## Metap2 – Methionine aminopeptidase 2, Cricetulus griseus

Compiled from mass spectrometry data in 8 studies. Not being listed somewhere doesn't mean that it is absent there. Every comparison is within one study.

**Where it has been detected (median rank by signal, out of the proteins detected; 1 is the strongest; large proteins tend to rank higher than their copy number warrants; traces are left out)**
* V79 cells [#330 of 2200 (1 study)]
* CHO-K1 cells [#720 of 3700 (4 studies, 200 to 1000)]
* CHO-K1GS cells [#990 of 4700 (1 study)]
* CHO cells [#490 of 1100 (1 study)]

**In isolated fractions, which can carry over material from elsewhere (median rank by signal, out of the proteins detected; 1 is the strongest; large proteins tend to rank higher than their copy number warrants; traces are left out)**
* CHO cells, subcellular fractions pooled [#1000 of 4600 (1 study)]

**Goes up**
* concentrated feed (hyperosmolality) vs control medium addition, day 8 — CHO DP-12 cells in fed-batch suspension culture, day 8 — 1.6-fold (n=4)
* late death phase vs logarithmic phase — CHO-K1 suspension cells from bioreactor cultures — 8-fold (n=2)

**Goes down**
* day 7 vs day 3 of fed-batch cultivation — CHO-K1 cells from 2 L bioreactor fed-batch cultivations — 1.8-fold (n=3)